**Caenorhabditis elegans frm-2 – FERM domain (Protein4.1-ezrin-radixin-moesin) family**

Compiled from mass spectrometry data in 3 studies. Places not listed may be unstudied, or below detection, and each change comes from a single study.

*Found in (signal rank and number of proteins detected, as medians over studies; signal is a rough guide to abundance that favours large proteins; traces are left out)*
young adult	rank 3300 of 5400 (1 study)

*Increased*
insoluble protein aggregates from Caenorhabditis elegans; day 6 vs day 0, wild type: 5× (n=3)
whole Caenorhabditis elegans worms; ufd-3 mutant vs wild type: 2.8× (n=3)

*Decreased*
1-day-old adult Caenorhabditis elegans wild-type worms; cisplatin (300 ug/ml, 6 h) vs untreated: 1.8× (n=4)